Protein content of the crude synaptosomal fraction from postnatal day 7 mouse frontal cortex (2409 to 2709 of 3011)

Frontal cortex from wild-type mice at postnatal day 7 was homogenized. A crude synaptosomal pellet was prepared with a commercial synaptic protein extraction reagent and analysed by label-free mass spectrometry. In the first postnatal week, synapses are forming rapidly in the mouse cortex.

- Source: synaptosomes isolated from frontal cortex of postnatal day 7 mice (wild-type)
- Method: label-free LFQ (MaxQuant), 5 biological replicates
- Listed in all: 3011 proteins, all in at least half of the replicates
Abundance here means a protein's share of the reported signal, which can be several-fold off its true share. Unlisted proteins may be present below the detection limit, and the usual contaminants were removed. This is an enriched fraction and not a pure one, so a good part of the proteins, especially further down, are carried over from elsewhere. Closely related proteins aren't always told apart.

Rank	Gene	Amount (ppm)	Annotated in
2409	Hs2st1	36	Golgi
2410	Lrrc8a	36	cell membrane and lysosome
2411	Mink1	36	cytoplasm and postsynaptic density
2412	Slc25a25	36	mitochondrion
2413	Myef2	36	nucleus
2414	Copg2	36	cytoplasm and cytosol
2415	Pdpr	36	mitochondrion
2416	Ptgfrn	36	endoplasmic reticulum and Golgi
2417	Cmpk2	36	mitochondrion
2418	Gaa	36	lysosome
2419	Crot	36	peroxisome
2420	Sbf2	36	cytoplasm and perinuclear region
2421	Hexa	35	lysosome
2422	Pitpnm2	35	endomembrane system and cytoplasm
2423	Adam22	35	cell membrane and cell projection
2424	Mtcl2	35	secreted and cytoplasm
2425	Omg	35	cell membrane
2426	Luc7l2	35	nucleus and nucleoplasm
2427	Efnb1	35	cell membrane and membrane raft
2428	Msra	35	mitochondrion and cytoplasm
2429	Syt3	35	cell membrane and cytoplasmic vesicle
2430	Clic1	35	nucleus and cytoplasm
2431	Wdr82	35	nucleus and chromosome
2432	Rapgef2	35	cytoplasm and perinuclear region
2433	Nt5c3a	35	cytoplasm
2434	Nrbp1	35	cytoplasm and cell cortex
2435	Fnta	35	
2436	Hspa14	35	cytoplasm and cytosol
2437	Hspa2	35	cytoplasm and cytoskeleton
2438	Arih2	35	nucleus and cytoplasm
2439	Ado	34	
2440	Rab3gap2	34	cytoplasm and endoplasmic reticulum
2441	Lmbrd2	34	cell membrane
2442	Emc10	34	secreted and endoplasmic reticulum
2443	Rbbp7	34	nucleus
2444	Tmed4	34	endoplasmic reticulum
2445	Gad2	34	cytoplasm and cytosol
2446	Sybu	34	Golgi
2447	Sf3a3	34	nucleus
2448	Grm2	34	cell membrane and synapse
2449	Psme3	34	nucleus and cytoplasm
2450	Zc3h7b	34	
2451	Suclg2	34	mitochondrion
2452	Mrpl27	34	mitochondrion
2453	Uqcc2	34	mitochondrion
2454	Rsu1	34	
2455	Osbpl9	34	late endosome membrane and Golgi
2456	Prkag2	34	
2457	Bcs1l	34	mitochondrion
2458	Naa25	34	cytoplasm
2459	Tecpr1	34	cytoplasmic vesicle and autophagosome membrane
2460	Phldb1	34	
2461	Lamtor2	34	late endosome membrane and lysosome
2462	Asah1	34	lysosome and secreted
2463	Gripap1	34	early endosome membrane and recycling endosome membrane
2464	Sec63	34	endoplasmic reticulum
2465	Ntmt1	34	nucleus
2466	Cnot3	34	nucleus and cytoplasm
2467	Lsm2	33	nucleus
2468	Vamp4	33	Golgi
2469	Rbp1	33	cytoplasm and lipid droplet
2470	Znf428	33	
2471	Rab2b	33	cell membrane and endoplasmic reticulum
2472	Clstn3	33	postsynaptic cell membrane and endoplasmic reticulum
2473	Parp1	33	chromosome and nucleus
2474	Dgki	33	cell projection and axon
2475	Drg2	33	nucleus and cytoplasm
2476	Arf4	33	Golgi and membrane
2477	Jakmip2	33	
2478	Psip1	33	nucleus
2479	Gmpr	33	
2480	Trmu	33	mitochondrion
2481	Acad8	33	mitochondrion
2482	Arhgap39	33	nucleus
2483	Ccz1	33	lysosome
2484	Arhgap21	33	Golgi and cell junction
2485	Mrps30	33	mitochondrion
2486	Uba2	33	cytoplasm and nucleus
2487	Nucb1	33	Golgi and cytoplasm
2488	Bcas1	33	cytoplasm
2489	Sephs1	33	cell membrane and nucleus
2490	Eftud2	33	nucleus
2491	Faap100	33	nucleus
2492	Rabl6	33	nucleus and cytoplasm
2493	Pak5	33	mitochondrion and cytoplasm
2494	Ppp6r2	32	cytoplasm
2495	Fbxl16	32	
2496	Rbm14	32	nucleus and nucleolus
2497	Sec23ip	32	cytoplasmic vesicle and copii-coated vesicle membrane
2498	Efr3b	32	cell membrane and cytoplasm
2499	Ate1	32	nucleus and cytoplasm
2500	AW551984	32	
2501	Urod	32	cytoplasm and cytosol
2502	Surf4	32	endoplasmic reticulum and Golgi
2503	Tspan6	32	membrane
2504	Rhot2	32	mitochondrion
2505	Hsd17b8	32	mitochondrion
2506	Adpgk	32	secreted
2507	Neto2	32	cell membrane
2508	Trappc9	32	Golgi and endoplasmic reticulum
2509	Dhodh	32	mitochondrion
2510	Tmx3	32	endoplasmic reticulum
2511	Minpp1	32	endoplasmic reticulum and secreted
2512	Retreg3	32	endoplasmic reticulum
2513	Dhx30	32	cytoplasm and mitochondrion
2514	Ppp4c	32	cytoplasm and nucleus
2515	Tmcc2	31	endoplasmic reticulum
2516	Slc30a3	31	cytoplasmic vesicle and secretory vesicle
2517	Celsr2	31	cell membrane
2518	Mlip	31	nucleus and pml body
2519	Kcnj10	31	membrane and basolateral cell membrane
2520	Tpbg	31	cell membrane
2521	Iqgap1	31	cell membrane and nucleus
2522	Pycr1	31	mitochondrion
2523	Sh3gl3	31	cytoplasm and early endosome membrane
2524	Pum2	31	cytoplasm and cytoplasmic granule
2525	Lpgat1	31	endoplasmic reticulum
2526	Epha5	31	cell membrane and cell projection
2527	Dhx29	30	cytoplasm
2528	Lrrc7	30	cytoplasm and postsynaptic density
2529	Gja1	30	cell membrane and cell junction
2530	Pag1	30	cell membrane
2531	Psd3	30	cell membrane and cell projection
2532	Pdpk1	30	cytoplasm and nucleus
2533	Arhgap26	30	cell junction and focal adhesion
2534	Arfgef3	30	cytoplasmic vesicle and secretory vesicle
2535	Lgi1	30	secreted and synapse
2536	Rbm12	30	nucleus
2537	Tarbp2	30	cytoplasm and perinuclear region
2538	Dok4	30	
2539	Dlgap1	30	cell membrane and postsynaptic density
2540	Tbce	30	cytoplasm and cytoskeleton
2541	Fam131b	30	
2542	Slc44a1	30	cell membrane and mitochondrion
2543	Maob	30	mitochondrion
2544	Cyth3	29	cytoplasm and cytosol
2545	Icam5	29	membrane
2546	Mtmr1	29	cell membrane and cytoplasm
2547	Elac2	29	mitochondrion and nucleus
2548	Dtd2	29	cytoplasm
2549	Pip4p2	29	late endosome membrane and lysosome
2550	H2bu2/H2bc26/H2bc21	29	nucleus and chromosome
2551	Synj2bp	29	mitochondrion and cytoplasm
2552	Lrch2	29	
2553	Rundc3a	29	
2554	Hpca	29	cytoplasm and cytosol
2555	Cacna2d3	29	membrane
2556	Slc39a10	29	cell membrane and apical cell membrane
2557	Tes	29	cytoplasm and cell junction
2558	Usp15	29	cytoplasm and nucleus
2559	Jakmip1	29	cytoplasm and cytoskeleton
2560	Kiaa1671	29	
2561	Iqsec2	29	cytoplasm
2562	Hdgfl3	29	nucleus
2563	Mrps5	29	mitochondrion
2564	Sorbs2	29	cytoplasm and perinuclear region
2565	Nsun2	29	nucleus and nucleolus
2566	Adcy2	29	membrane and cell membrane
2567	Rbm8a	29	nucleus and cytoplasm
2568	Plrg1	29	nucleus
2569	Thsd7a	29	cell membrane and cell projection
2570	Ythdf1	29	cytoplasm and p-body
2571	Daam1	29	cytoplasm and cytoskeleton
2572	Psmg3	29	
2573	Nop56	28	nucleus and nucleolus
2574	Trmt2a	28	cytoplasm and cytosol
2575	Zw10	28	cytoplasm and endoplasmic reticulum
2576	Glb1	28	lysosome
2577	Prmt8	28	cell membrane
2578	Ccar2	28	nucleus and cytoplasm
2579	Thrap3	28	nucleus and nucleoplasm
2580	Eps15	28	cytoplasm and cell membrane
2581	Clybl	28	mitochondrion
2582	Golt1b	28	Golgi
2583	Mtmr7	28	cytoplasm and endomembrane system
2584	Me3	28	mitochondrion
2585	Vangl2	28	cell membrane
2586	Aplp1	28	cell membrane and cytoplasm
2587	Pum1	28	cytoplasm and p-body
2588	Cnot7	28	nucleus and cytoplasm
2589	Naa35	28	cytoplasm
2590	Ogdh	28	mitochondrion and nucleus
2591	Shisa7	28	postsynaptic density membrane
2592	Arfip2	28	Golgi
2593	Mrpl13	28	mitochondrion
2594	Pgs1	28	mitochondrion
2595	Llgl1	28	early endosome membrane and Golgi
2596	Mboat7	27	endoplasmic reticulum
2597	Isca1	27	mitochondrion
2598	Nrp1	27	mitochondrion and cell membrane
2599	Araf	27	
2600	Cnot1	27	cytoplasm and p-body
2601	Slc7a14	27	lysosome
2602	Gigyf2	27	
2603	Lpcat4	27	endoplasmic reticulum
2604	Top3b	27	
2605	Tnks1bp1	27	nucleus and cytoplasm
2606	Ngly1	27	cytoplasm
2607	Mfn1	27	mitochondrion
2608	Rcc2	27	nucleus and nucleolus
2609	Scn1a	27	cell membrane
2610	Ube2z	27	cytoplasm and nucleus
2611	Shisa6	27	postsynaptic density membrane
2612	Abhd16a	27	membrane
2613	Dlgap3	27	cell membrane and postsynaptic density
2614	Insr	27	cell membrane and recycling endosome membrane
2615	Gnl1	27	
2616	Mrpl23	27	mitochondrion
2617	Rbm39	27	nucleus
2618	Mprip	27	cytoplasm and cytoskeleton
2619	Efl1	27	
2620	Mrps11	27	mitochondrion
2621	Celf1	27	nucleus and cytoplasm
2622	Mrpl44	27	mitochondrion
2623	Atxn2	27	cytoplasm
2624	Fkbp15	27	cytoplasm and cell projection
2625	Skt	26	cytoplasm and cytoskeleton
2626	Tnrc6c	26	
2627	Arhgap44	26	cell projection and dendritic spine
2628	Vps39	26	cytoplasm and lysosome
2629	Mrps24	26	mitochondrion
2630	Tpm4	26	cytoplasm and cytoskeleton
2631	Igfbp2	26	secreted
2632	Ank1	26	cytoplasm and cytoskeleton
2633	Tjp2	26	cell junction and adherens junction
2634	Kctd16	26	presynaptic cell membrane and postsynaptic cell membrane
2635	Arhgap33	26	cell membrane
2636	Dcun1d3	26	cell membrane and cytoplasm
2637	Prrc2b	26	
2638	Cdipt	26	endoplasmic reticulum and cell membrane
2639	Dclk1	26	
2640	Srsf11	26	
2641	Celsr3	26	cell membrane
2642	Sf3b2	26	nucleus
2643	Sf3b3	26	nucleus
2644	Luc7l	26	
2645	Supv3l1	26	nucleus and mitochondrion
2646	Ephx2	25	cytoplasm and peroxisome
2647	Gbf1	25	Golgi and endoplasmic reticulum
2648	Pcm1	25	cytoplasm and cytoskeleton
2649	Cnot10	25	cytoplasm and nucleus
2650	Agl	25	
2651	Prpf8	25	nucleus
2652	Gk	25	mitochondrion and nucleus
2653	Pbdc1	25	
2654	Vamp7	25	cytoplasmic vesicle and secretory vesicle membrane
2655	Larp4	25	cytoplasm and stress granule
2656	Cpne3	25	nucleus and cytoplasm
2657	Tigar	25	cytoplasm and nucleus
2658	Pbx1	25	nucleus
2659	Ctbp2	25	nucleus and synapse
2660	Aldh1a1	25	cytoplasm and cytosol
2661	Cbr3	25	cytoplasm
2662	Homer2	25	cytoplasm and cell membrane
2663	Scai	25	membrane and nucleus
2664	Ppic	25	cytoplasm
2665	Tubg1/Tubg2	25	cytoplasm and cytoskeleton
2666	Spon1	25	secreted and extracellular space
2667	Tmem259	25	endoplasmic reticulum
2668	Trappc10	25	Golgi
2669	Ndufaf3	25	nucleus and mitochondrion
2670	Dsp	24	cell junction and desmosome
2671	Gucy1a2	24	
2672	Tsc1	24	lysosome and cytoplasm
2673	Flad1	24	cytoplasm
2674	Mipep	24	mitochondrion
2675	Dhx36	24	nucleus and cytoplasm
2676	Aars2	24	mitochondrion
2677	Sf3a1	24	nucleus
2678	Slc25a27	24	mitochondrion and cell projection
2679	Rgs20	24	membrane and nucleus
2680	Dmd	24	cell membrane and sarcolemma
2681	Cdh4	24	cell membrane
2682	Xpnpep3	24	mitochondrion and cytoplasm
2683	Nlgn4l	24	cell membrane and postsynaptic cell membrane
2684	Tamm41	24	mitochondrion
2685	Brinp1	24	cytoplasm
2686	Pdp1	24	mitochondrion
2687	Snrnp70	24	nucleus and nucleoplasm
2688	Nenf	24	secreted and extracellular space
2689	Fbxo22	24	cytoplasm and myofibril
2690	Cul4a	24	
2691	Timm10	24	mitochondrion
2692	Snrnp200	24	nucleus
2693	Coq9	24	mitochondrion
2694	Tomm34	24	cytoplasm and mitochondrion
2695	Wipf3	24	cytoplasm
2696	Stat3	24	cytoplasm and nucleus
2697	Habp4	24	nucleus and cytoplasm
2698	Ankrd17	24	cytoplasm and nucleus
2699	Nrp2	24	membrane
2700	Mrpl20	24	mitochondrion
2701	Dcps	24	cytoplasm and nucleus
2702	Faf1	24	nucleus
2703	Lgmn	23	lysosome
2704	Mpp3	23	apical cell membrane and cell membrane
2705	Ralgps2	23	cytoplasm and cell membrane
2706	Cdc5l	23	nucleus and cytoplasm
2707	Sec23b	23	cytoplasmic vesicle and copii-coated vesicle membrane
2708	Ube2e3/Ube2e2	23	nucleus and cytoplasm
2709	Ttyh1	23	cell membrane